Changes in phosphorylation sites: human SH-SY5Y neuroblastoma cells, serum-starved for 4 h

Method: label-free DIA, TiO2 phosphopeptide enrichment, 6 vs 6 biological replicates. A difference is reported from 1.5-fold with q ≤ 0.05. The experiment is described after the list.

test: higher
Afadin (AFDN S1799) [P55196]: 110×, 6/6 agree; Proline-rich AKT1 substrate 1 (AKT1S1 T246) [Q96B36]: 20×, 6/6 agree; Ribosomal protein S6 kinase alpha-1 (RPS6KA1 S369) [Q15418]: 11×, 6/6 agree; Protein 4.1 (EPB41 S555) [P11171]: 10×, 4/4 agree; Protein virilizer homolog (VIRMA S222) [Q69YN4]: 9.1×, 6/6 agree; Embryonal Fyn-associated substrate (EFS S301) [O43281]: 8.8×, 6/6 agree; Microtubule-associated protein 2 (MAP2 S821) [P11137]: 8.8×, 6/6 agree; 7SK snRNA methylphosphate capping enzyme (MEPCE S152) [Q7L2J0]: 7.1×, 6/6 agree; Zinc finger protein 609 (ZNF609 S467) [O15014]: 6.8×, 6/6 agree; Embryonal Fyn-associated substrate (EFS S298) [O43281]: 6.8×, 6/6 agree; Mitogen-activated protein kinase 3 (MAPK3 T207) [P27361]: 6×, 6/6 agree; Eukaryotic translation initiation factor 4E-binding protein 2 (EIF4EBP2 S65 and/or T70) [Q13542]: 6×, 6/6 agree; Plectin (PLEC S4386) [Q15149]: 5.9×, 6/6 agree; Myocardin-related transcription factor B (MRTFB S66) [Q9ULH7]: 5.9×, 6/6 agree; Mitogen-activated protein kinase 3 (MAPK3 T202) [P27361]: 5.7×, 6/6 agree; Amyloid-beta A4 precursor protein-binding family A member 1 (APBA1 Y238) [Q02410]: 5.4×, 6/6 agree; Cdc42 effector protein 2 (CDC42EP2 S109) [O14613]: 5.4×, 6/6 agree; TBC1 domain family member 4 (TBC1D4 S588) [O60343]: 5.4×, 6/6 agree; Dual specificity mitogen-activated protein kinase kinase 2 (MAP2K2 S222) [P36507]: 5×, 6/6 agree; Protein NDRG1 (NDRG1 S330) [Q92597]: 4.8×, 6/6 agree; Insulin receptor substrate 2 (IRS2 S577) [Q9Y4H2]: 4.8×, 6/6 agree; Small ribosomal subunit protein eS6 (RPS6 S235) [P62753]: 4.7×, 6/6 agree; Programmed cell death protein 4 (PDCD4 S457) [Q53EL6]: 4.5×, 6/6 agree; GRB2-associated-binding protein 1 (GAB1 T387) [Q13480]: 4.1×, 6/6 agree; Protein NDRG2 (NDRG2 S332) [Q9UN36]: 4.1×, 6/6 agree; E3 ubiquitin-protein ligase MYCBP2 (MYCBP2 Y2874) [O75592]: 4×, 4/4 agree; Negative elongation factor A (NELFA T277) [Q9H3P2]: 3.9×, 6/6 agree; Microtubule-associated protein 2 (MAP2 S285 and/or T290) [P11137]: 3.8×, 6/6 agree.
GRB2-associated-binding protein 2 (GAB2 S543) [Q9UQC2]: 3.8×, 5/5 agree; Protein PAT1 homolog 1 (PATL1 S179 and/or S184) [Q86TB9]: 3.7×, 6/6 agree; Mitochondrial outer membrane protein SLC25A46 (SLC25A46 T44 and/or T45) [Q96AG3]: 3.7×, 5/5 agree; 5'-AMP-activated protein kinase catalytic subunit alpha-2 (PRKAA2 S377) [P54646]: 3.7×, 6/6 agree; Girdin (CCDC88A S1417) [Q3V6T2]: 3.6×, 5/5 agree; Dual specificity mitogen-activated protein kinase kinase 2 (MAP2K2 S226) [P36507]: 3.6×, 6/6 agree; Microtubule-associated protein 2 (MAP2 S311 and/or S315) [P11137]: 3.6×, 6/6 agree; SHC-transforming protein 1 (SHC1 S139) [P29353]: 3.5×, 6/6 agree; Son of sevenless homolog 1 (SOS1 S1134) [Q07889]: 3.4×, 6/6 agree; TBC1 domain family member 4 (TBC1D4 S341) [O60343]: 3.4×, 6/6 agree; Chromodomain-helicase-DNA-binding protein 2 (CHD2 S1364) [O14647]: 3.3×, 6/6 agree; Centrosomal protein of 170 kDa (CEP170 S1160) [Q5SW79]: 3.2×, 6/6 agree; Neuroblast differentiation-associated protein AHNAK (AHNAK S5110) [Q09666]: 3.2×, 6/6 agree; Rho GTPase-activating protein 11A (ARHGAP11A S285) [Q6P4F7]: 3×, 6/6 agree; Nucleoprotein TPR (TPR S2155) [P12270]: 3×, 6/6 agree; Mitogen-activated protein kinase 3 (MAPK3 Y204) [P27361]: 2.9×, 6/6 agree; Centrosomal protein of 170 kDa (CEP170 S1165) [Q5SW79]: 2.8×, 6/6 agree; Neuroblast differentiation-associated protein AHNAK (AHNAK S135) [Q09666]: 2.8×, 6/6 agree; Mitogen-activated protein kinase 1 (MAPK1 Y187) [P28482]: 2.7×, 6/6 agree; Pantothenate kinase 2, mitochondrial (PANK2 S189) [Q9BZ23]: 2.6×, 6/6 agree; Insulin receptor substrate 2 (IRS2 T527) [Q9Y4H2]: 2.6×, 6/6 agree; MAP/microtubule affinity-regulating kinase 3 (MARK3 S540 and/or S543) [P27448]: 2.5×, 6/6 agree; Telomere-associated protein RIF1 (RIF1 S1422) [Q5UIP0]: 2.5×, 6/6 agree; Repressor of RNA polymerase III transcription MAF1 homolog (MAF1 S75) [Q9H063]: 2.4×, 6/6 agree; E3 ubiquitin-protein ligase TRIM33 (TRIM33 S1119) [Q9UPN9]: 2.4×, 6/6 agree; Nuclear envelope pore membrane protein POM 121 (POM121 Y401) [Q96HA1]: 2.4×, 6/6 agree; Kinesin-like protein KIF21A (KIF21A S853) [Q7Z4S6]: 2.4×, 6/6 agree; Nucleoprotein TPR (TPR Y2194) [P12270]: 2.4×, 5/5 agree.
Programmed cell death protein 4 (PDCD4 S76) [Q53EL6]: 2.3×, 6/6 agree; Neuroblast differentiation-associated protein AHNAK (AHNAK S5448) [Q09666]: 2.3×, 6/6 agree; Protein NDRG2 (NDRG2 T330) [Q9UN36]: 2.3×, 6/6 agree; Catenin beta-1 (CTNNB1 S552) [P35222]: 2.3×, 6/6 agree; Metal transporter CNNM4 (CNNM4 S664) [Q6P4Q7]: 2.3×, 6/6 agree; Zinc finger MYM-type protein 4 (ZMYM4 S1181) [Q5VZL5]: 2.3×, 6/6 agree; E3 ubiquitin-protein ligase Praja-1 (PJA1 S265) [Q8NG27]: 2.2×, 6/6 agree; Anoctamin-8 (ANO8 S641) [Q9HCE9]: 2.2×, 4/4 agree; Patatin-like phospholipase domain-containing protein 6 (PNPLA6 S420) [Q8IY17]: 2.2×, 6/6 agree; Ubiquitin carboxyl-terminal hydrolase 10 (USP10 Y77) [Q14694]: 2.1×, 6/6 agree; Probable ATP-dependent RNA helicase DDX20 (DDX20 S500) [Q9UHI6]: 2.1×, 6/6 agree; NAD(+) hydrolase SARM1 (SARM1 S548) [Q6SZW1]: 2.1×, 5/5 agree; La-related protein 1 (LARP1 S766) [Q6PKG0]: 2.1×, 6/6 agree; La-related protein 1 (LARP1 S774) [Q6PKG0]: 2.1×, 6/6 agree; Zyxin (ZYX T270) [Q15942]: 2.1×, 6/6 agree; BRCA2-interacting transcriptional repressor EMSY (EMSY S209) [Q7Z589]: 2×, 6/6 agree; Microtubule-associated serine/threonine-protein kinase 1 (MAST1 S36) [Q9Y2H9]: 2×, 5/5 agree; Polyisoprenoid diphosphate/phosphate phosphohydrolase PLPP6 (PLPP6 S26) [Q8IY26]: 2×, 6/6 agree; ATPase MORC2 (MORC2 S739 and/or S743) [Q9Y6X9]: 1.9×, 6/6 agree; E3 ubiquitin-protein ligase MYCBP2 (MYCBP2 S3478) [O75592]: 1.9×, 6/6 agree; SRC kinase signaling inhibitor 1 (SRCIN1 S45) [Q9C0H9]: 1.9×, 6/6 agree; Plectin (PLEC S4382) [Q15149]: 1.9×, 5/5 agree; RNA-binding protein 34 (RBM34 S14) [P42696]: 1.9×, 6/6 agree; E3 ubiquitin-protein ligase NEDD4-like (NEDD4L S448) [Q96PU5]: 1.9×, 4/4 agree; Ubiquitin carboxyl-terminal hydrolase 24 (USP24 S2561) [Q9UPU5]: 1.8×, 6/6 agree; Cadherin EGF LAG seven-pass G-type receptor 3 (CELSR3 S3200) [Q9NYQ7]: 1.8×, 6/6 agree; Zinc finger protein 609 (ZNF609 S1055) [O15014]: 1.8×, 6/6 agree; Voltage-dependent calcium channel gamma-4 subunit (CACNG4 S253) [Q9UBN1]: 1.8×, 6/6 agree.
Tensin-3 (TNS3 S776) [Q68CZ2]: 1.8×, 5/5 agree; ADP-ribosylation factor GTPase-activating protein 2 (ARFGAP2 S368) [Q8N6H7]: 1.8×, 5/5 agree; NHS-like protein 2 (NHSL2 S835 and/or S837 and/or S839) [Q5HYW2]: 1.7×, 6/6 agree; Serine/threonine-protein kinase WNK1 (WNK1 S167) [Q9H4A3]: 1.7×, 6/6 agree; 1-phosphatidylinositol 3-phosphate 5-kinase (PIKFYVE S307) [Q9Y2I7]: 1.7×, 6/6 agree; Sororin (CDCA5 S75) [Q96FF9]: 1.7×, 6/6 agree; Synaptosomal-associated protein 23 (SNAP23 S161) [O00161]: 1.7×, 6/6 agree; Band 4.1-like protein 1 (EPB41L1 S510) [Q9H4G0]: 1.7×, 6/6 agree; B-cell CLL/lymphoma 9 protein (BCL9 S907) [O00512]: 1.7×, 6/6 agree; Golgin subfamily A member 4 (GOLGA4 S41) [Q13439]: 1.7×, 6/6 agree; G patch domain-containing protein 8 (GPATCH8 T293) [Q9UKJ3]: 1.7×, 6/6 agree; Netrin receptor UNC5B (UNC5B S528 and/or S531) [Q8IZJ1]: 1.7×, 6/6 agree; Erbin (ERBIN S1158) [Q96RT1]: 1.6×, 5/5 agree; CLIP-associating protein 1 (CLASP1 S246) [Q7Z460]: 1.6×, 6/6 agree; Eukaryotic translation initiation factor 4E-binding protein 2 (EIF4EBP2 T46) [Q13542]: 1.6×, 6/6 agree; CTTNBP2 N-terminal-like protein (CTTNBP2NL S488) [Q9P2B4]: 1.6×, 6/6 agree; Calcium-regulated heat-stable protein 1 (CARHSP1 S52) [Q9Y2V2]: 1.6×, 6/6 agree; Zinc finger CCCH-type antiviral protein 1 (ZC3HAV1 T273 and/or S275) [Q7Z2W4]: 1.6×, 6/6 agree; Protein scribble homolog (SCRIB T1342) [Q14160]: 1.6×, 6/6 agree; Ubiquitin carboxyl-terminal hydrolase 24 (USP24 S2077) [Q9UPU5]: 1.6×, 5/5 agree; Eukaryotic translation initiation factor 4E-binding protein 2 (EIF4EBP2 Y34) [Q13542]: 1.6×, 5/5 agree; Cerebellar degeneration-related protein 2-like (CDR2L S318) [Q86X02]: 1.5×, 6/6 agree; Nuclear cap-binding protein subunit 1 (NCBP1 S22) [Q09161]: 1.5×, 6/6 agree; ETS translocation variant 3 (ETV3 S245 and/or S250) [P41162]: 1.5×, 6/6 agree; GRB2-associated-binding protein 1 (GAB1 S266) [Q13480]: 1.5×, 6/6 agree; LIM and calponin homology domains-containing protein 1 (LIMCH1 S377) [Q9UPQ0]: 1.5×, 6/6 agree; Lysine-specific demethylase 5C (KDM5C S317) [P41229]: 1.5×, 6/6 agree; Cyclin-dependent kinase 14 (CDK14 S95) [O94921]: 1.5×, 6/6 agree.

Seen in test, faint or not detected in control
RAC-gamma serine/threonine-protein kinase (AKT3 S476) [Q9Y243]: 6/6 replicates; RAC-gamma serine/threonine-protein kinase (AKT3 S472) [Q9Y243]: 6/6 replicates; Glycogen synthase kinase-3 alpha (GSK3A S21) [P49840]: 5/6 replicates; E3 ubiquitin-protein ligase SH3RF1 (SH3RF1 S739) [Q7Z6J0]: 6/6 replicates; E3 ubiquitin-protein ligase SH3RF1 (SH3RF1 S735) [Q7Z6J0]: 6/6 replicates; Insulin receptor substrate 2 (IRS2 Y919) [Q9Y4H2]: 6/6 replicates; Insulin receptor substrate 2 (IRS2 S309) [Q9Y4H2]: 6/6 replicates; Serine/threonine-protein kinase MARK1 (MARK1 S524) [Q9P0L2]: 5/6 replicates; GRB2-associated-binding protein 2 (GAB2 Y614) [Q9UQC2]: 6/6 replicates; RAC-gamma serine/threonine-protein kinase (AKT3 T305) [Q9Y243]: 6/6 replicates; Insulin receptor substrate 2 (IRS2 Y675) [Q9Y4H2]: 6/6 replicates; Small ribosomal subunit protein eS6 (RPS6 T241) [P62753]: 6/6 replicates; PC4 and SFRS1-interacting protein (PSIP1 S206) [O75475]: 6/6 replicates; Ribosomal protein S6 kinase alpha-6 (RPS6KA6 T368 and/or S378) [Q9UK32]: 5/6 replicates; Forkhead box protein O3 (FOXO3 T32 and/or S43) [O43524]: 6/6 replicates; Girdin (CCDC88A S1717) [Q3V6T2]: 5/6 replicates; Filamin-C (FLNC S2233) [Q14315]: 6/6 replicates; Plakophilin-4 (PKP4 S447) [Q99569]: 5/6 replicates; TBC1 domain family member 4 (TBC1D4 S570) [O60343]: 6/6 replicates; NHS-like protein 2 (NHSL2 S847) [Q5HYW2]: 6/6 replicates; Tuberin (TSC2 T1462) [P49815]: 6/6 replicates; GRB2-associated-binding protein 2 (GAB2 S264) [Q9UQC2]: 6/6 replicates; Insulin receptor substrate 2 (IRS2 Y823) [Q9Y4H2]: 6/6 replicates; Calcineurin-binding protein cabin-1 (CABIN1 S1442) [Q9Y6J0]: 6/6 replicates; Protein FAM13A (FAM13A Y656) [O94988]: 5/6 replicates; Ataxin-2-like protein (ATXN2L S335) [Q8WWM7]: 5/6 replicates; GRB2-associated-binding protein 1 (GAB1 S389) [Q13480]: 6/6 replicates; Intersectin-1 (ITSN1 S315) [Q15811]: 5/6 replicates; Nucleoprotein TPR (TPR T2116) [P12270]: 6/6 replicates.
Insulin receptor substrate 2 (IRS2 Y576) [Q9Y4H2]: 5/6 replicates; 6-phosphofructo-2-kinase/fructose-2,6-bisphosphatase 2 (PFKFB2 S466) [O60825]: 6/6 replicates; Insulin receptor substrate 2 (IRS2 Y653) [Q9Y4H2]: 6/6 replicates; Protein phosphatase 1 regulatory subunit 12A (PPP1R12A S507) [O14974]: 6/6 replicates; Insulin receptor substrate 2 (IRS2 Y598) [Q9Y4H2]: 6/6 replicates; Erbin (ERBIN S1133) [Q96RT1]: 5/6 replicates; Sodium/calcium exchanger 3 (SLC8A3 S382 and/or S384) [P57103]: 5/6 replicates; Neurofilament medium polypeptide (NEFM T816) [P07197]: 5/6 replicates; Coiled-coil domain-containing protein 6 (CCDC6 S325) [Q16204]: 5/6 replicates; Biorientation of chromosomes in cell division protein 1-like 1 (BOD1L1 S635) [Q8NFC6]: 5/6 replicates; Folliculin-interacting protein 2 (FNIP2 S723 and/or S726) [Q9P278]: 6/6 replicates; Zinc finger protein 219 (ZNF219 S10) [Q9P2Y4]: 6/6 replicates; Ubiquitin carboxyl-terminal hydrolase MINDY-1 (MINDY1 S441) [Q8N5J2]: 5/6 replicates; Caskin-1 (CASKIN1 T1065 and/or S1067) [Q8WXD9]: 6/6 replicates; Pleckstrin homology domain-containing family O member 1 (PLEKHO1 S227) [Q53GL0]: 6/6 replicates; Tuberin (TSC2 S981) [P49815]: 6/6 replicates; Microtubule-associated protein tau (MAPT Y711) [P10636]: 5/6 replicates; Microtubule-associated protein 2 (MAP2 S817) [P11137]: 5/6 replicates; Coiled-coil domain-containing protein 6 (CCDC6 S323) [Q16204]: 5/6 replicates; Rap guanine nucleotide exchange factor 6 (RAPGEF6 S644) [Q8TEU7]: 5/6 replicates.

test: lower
(E3-independent) E2 ubiquitin-conjugating enzyme (UBE2O S102) [Q9C0C9]: 6.2×, 2/2 agree; Microtubule-associated protein 2 (MAP2 S1159) [P11137]: 3.9×, 2/2 agree; Protein capicua homolog (CIC S776 and/or S780) [Q96RK0]: 3.2×, 6/6 agree; Frizzled-3 (FZD3 T542) [Q9NPG1]: 2.9×, 5/5 agree; C-terminal-binding protein 2 (CTBP2 S424) [P56545]: 2.9×, 5/5 agree; WD repeat-containing protein 13 (WDR13 S70 and/or S74) [Q9H1Z4]: 2.8×, 5/5 agree; Tyrosine-protein phosphatase non-receptor type 13 (PTPN13 S908) [Q12923]: 2.8×, 5/5 agree; Zinc finger protein Rlf (RLF S1022) [Q13129]: 2.7×, 5/5 agree; Spastin (SPAST S245) [Q9UBP0]: 2.6×, 6/6 agree; Bromodomain-containing protein 8 (BRD8 S383) [Q9H0E9]: 2.5×, 6/6 agree; Leucine-rich repeat and calponin homology domain-containing protein 4 (LRCH4 S21) [O75427]: 2.4×, 2/2 agree; Pleckstrin homology-like domain family B member 1 (PHLDB1 T516) [Q86UU1]: 2.3×, 6/6 agree; Brefeldin A-inhibited guanine nucleotide-exchange protein 1 (ARFGEF1 S1566) [Q9Y6D6]: 2.3×, 3/3 agree.
Catenin delta-1 (CTNND1 Y174) [O60716]: 2.3×, 5/5 agree; Exocyst complex component 1 (EXOC1 S491) [Q9NV70]: 2.3×, 3/3 agree; Microtubule-associated protein tau (MAPT S673) [P10636]: 2.3×, 6/6 agree; Exocyst complex component 1 (EXOC1 S499) [Q9NV70]: 2.2×, 3/3 agree; Protein PRRC2B (PRRC2B S1139) [Q5JSZ5]: 2.1×, 4/4 agree; BAG family molecular chaperone regulator 3 (BAG3 T285 and/or S289) [O95817]: 2.1×, 6/6 agree; Ras GTPase-activating protein nGAP (RASAL2 S758) [Q9UJF2]: 2.1×, 5/5 agree; Misshapen-like kinase 1 (MINK1 S754) [Q8N4C8]: 2.1×, 6/6 agree; Forkhead box protein K2 (FOXK2 S424 and/or S428) [Q01167]: 2×, 6/6 agree; Mitogen-activated protein kinase kinase kinase 20 (MAP3K20 S633) [Q9NYL2]: 2×, 6/6 agree; Huntingtin (HTT S432) [P42858]: 2×, 6/6 agree; Proline-rich protein 36 (PRR36 S173) [Q9H6K5]: 2×, 6/6 agree; Forkhead box protein K2 (FOXK2 S369 and/or S373) [Q01167]: 2×, 6/6 agree.
Protocadherin-16 (DCHS1 S3255) [Q96JQ0]: 2×, 5/5 agree; KAT8 regulatory NSL complex subunit 3 (KANSL3 S511 and/or S515) [Q9P2N6]: 2×, 6/6 agree; Protein TANC1 (TANC1 S63) [Q9C0D5]: 1.9×, 3/3 agree; Protocadherin-16 (DCHS1 S3259) [Q96JQ0]: 1.9×, 6/6 agree; Protein Aster-A (GRAMD1A S263 and/or S267 and/or S271) [Q96CP6]: 1.9×, 5/5 agree; STE20-like serine/threonine-protein kinase (SLK S779) [Q9H2G2]: 1.9×, 3/3 agree; Neuronal migration protein doublecortin (DCX S335) [O43602]: 1.9×, 6/6 agree; Proline-rich protein 36 (PRR36 S221) [Q9H6K5]: 1.9×, 5/5 agree; Plakophilin-2 (PKP2 S329) [Q99959]: 1.9×, 6/6 agree; CLIP-associating protein 2 (CLASP2 S360 and/or S364) [O75122]: 1.9×, 6/6 agree; Protein ELYS (AHCTF1 T1210) [Q8WYP5]: 1.9×, 2/2 agree; Afadin (AFDN S1501) [P55196]: 1.9×, 6/6 agree; Zinc finger CCCH domain-containing protein 4 (ZC3H4 S904) [Q9UPT8]: 1.8×, 5/5 agree.
Protein AF-17 (MLLT6 S378 and/or S382) [P55198]: 1.8×, 6/6 agree; Rho guanine nucleotide exchange factor 11 (ARHGEF11 T672) [O15085]: 1.8×, 6/6 agree; MAP/microtubule affinity-regulating kinase 3 (MARK3 T549) [P27448]: 1.8×, 5/5 agree; Ubiquitin carboxyl-terminal hydrolase BAP1 (BAP1 S520 and/or S521) [Q92560]: 1.8×, 3/3 agree; Angiomotin-like protein 1 (AMOTL1 S720) [Q8IY63]: 1.8×, 5/5 agree; Catenin delta-1 (CTNND1 S269) [O60716]: 1.7×, 6/6 agree; Zinc finger homeobox protein 3 (ZFHX3 S2226 and/or S2230) [Q15911]: 1.7×, 6/6 agree; Target of Myb1 membrane trafficking protein (TOM1 S359) [O60784]: 1.7×, 5/5 agree; Complexin-1 (CPLX1 S93) [O14810]: 1.7×, 3/3 agree; Calmodulin-regulated spectrin-associated protein 2 (CAMSAP2 S1319) [Q08AD1]: 1.7×, 6/6 agree; Stromal interaction molecule 1 (STIM1 S575) [Q13586]: 1.7×, 6/6 agree; BTB/POZ domain-containing protein KCTD21 (KCTD21 S2) [Q4G0X4]: 1.7×, 4/4 agree; CLIP-associating protein 1 (CLASP1 S1091) [Q7Z460]: 1.7×, 6/6 agree.
Exocyst complex component 1 (EXOC1 S501) [Q9NV70]: 1.7×, 6/6 agree; Phospholipid phosphatase-related protein type 4 (PLPPR4 S461) [Q7Z2D5]: 1.7×, 6/6 agree; Liprin-beta-1 (PPFIBP1 S636) [Q86W92]: 1.7×, 6/6 agree; Embryonal Fyn-associated substrate (EFS S319 and/or S323) [O43281]: 1.7×, 6/6 agree; Kinesin-like protein KIF26B (KIF26B S1018) [Q2KJY2]: 1.7×, 4/4 agree; Ankyrin repeat domain-containing protein 17 (ANKRD17 S2044) [O75179]: 1.7×, 3/3 agree; Tyrosine-protein phosphatase non-receptor type 21 (PTPN21 S602 and/or S616) [Q16825]: 1.7×, 4/4 agree; Catenin delta-1 (CTNND1 Y865) [O60716]: 1.6×, 4/4 agree; Polyhomeotic-like protein 1 (PHC1 T918 and/or T922) [P78364]: 1.6×, 6/6 agree; Rho guanine nucleotide exchange factor TIAM1 (TIAM1 S726) [Q13009]: 1.6×, 6/6 agree; Mitogen-activated protein kinase kinase kinase kinase 3 (MAP4K3 S398) [Q8IVH8]: 1.6×, 6/6 agree; Paralemmin-1 (PALM T141 and/or T145) [O75781]: 1.6×, 6/6 agree; DCC-interacting protein 13-alpha (APPL1 S401) [Q9UKG1]: 1.6×, 6/6 agree.
Ankyrin repeat domain-containing protein SOWAHC (SOWAHC S213) [Q53LP3]: 1.6×, 5/5 agree; Septin-7 (SEPTIN7 T426) [Q16181]: 1.6×, 6/6 agree; Rho GTPase-activating protein 23 (ARHGAP23 S423) [Q9P227]: 1.6×, 6/6 agree; LIM and calponin homology domains-containing protein 1 (LIMCH1 S973) [Q9UPQ0]: 1.5×, 2/2 agree; Regulatory-associated protein of mTOR (RPTOR S859) [Q8N122]: 1.5×, 6/6 agree; KN motif and ankyrin repeat domain-containing protein 2 (KANK2 T14 and/or S19) [Q63ZY3]: 1.5×, 6/6 agree; Roquin-1 (RC3H1 S531 and/or S535) [Q5TC82]: 1.5×, 6/6 agree; Inactive tyrosine-protein kinase PEAK1 (PEAK1 S568 and/or S572) [Q9H792]: 1.5×, 6/6 agree; Microtubule-associated protein 2 (MAP2 T1619) [P11137]: 1.5×, 6/6 agree; Cadherin EGF LAG seven-pass G-type receptor 3 (CELSR3 S3097 and/or S3101) [Q9NYQ7]: 1.5×, 6/6 agree; Liprin-beta-1 (PPFIBP1 S540) [Q86W92]: 1.5×, 6/6 agree.

The comparison: 1Ins analog (10 nM, 15 min) vs unstimulated. SH-SY5Y neuroblastoma cells were starved of serum for four hours and then treated for 15 minutes with 10 nM 1Ins or left untreated. 1Ins is a synthetic insulin analog with four substitutions (GluB10, D-HisB24, GlyB31, TyrB32) that binds the IGF-1 receptor about a thousand times more strongly than native insulin while still activating both insulin receptor isoforms. Phosphopeptides were enriched from whole-cell digests and quantified without labels.

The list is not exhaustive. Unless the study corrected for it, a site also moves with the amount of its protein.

Several sites upstream in the cascade, including IRS2 Tyr675 and Tyr919, GAB2 Tyr614 and AKT3 Thr305 and Ser472, were detected only in treated cells, and downstream Akt and mTORC1 outputs such as PRAS40 Thr246, GSK3A Ser21 and ribosomal protein S6 Ser235 and Thr241 rise as well. The SH3RF1 Ser735 and Ser739 sites also appear only after treatment. Because the untreated baseline for sites seen only in treated cells falls below detection, their fold changes cannot be estimated.